**60S ribosomal protein L29 (RPL29) in Canis lupus [A0A8I3QB33]**

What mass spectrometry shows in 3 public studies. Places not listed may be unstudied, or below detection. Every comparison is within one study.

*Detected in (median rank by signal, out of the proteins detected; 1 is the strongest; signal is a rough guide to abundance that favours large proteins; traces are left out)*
- MDCK cells (Canis lupus familiaris with Influenza A virus) | no. 310 of 1300 (1 study)
- SI-6 cells (Canis lupus familiaris with Influenza A virus) | no. 470 of 1300 (1 study)
- endothelial colony-forming cells | no. 1700 of 7200 (1 study)

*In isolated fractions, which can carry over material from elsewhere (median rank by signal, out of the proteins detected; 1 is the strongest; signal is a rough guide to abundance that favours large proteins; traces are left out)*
- dog uterine stromal cells, extracellular vesicles | no. 190 of 2200 (1 study)